Title: Neurospora crassa NCU08997 (Alkaline phosphatase)

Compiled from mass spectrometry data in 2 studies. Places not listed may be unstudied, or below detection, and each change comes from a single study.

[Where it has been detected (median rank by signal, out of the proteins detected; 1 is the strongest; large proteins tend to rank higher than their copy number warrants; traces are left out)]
conidia [rank 820 of 3600 (1 study)]
cultured cells [rank 840 of 3600 (1 study)]
mycelium [rank 880 of 3600 (1 study)]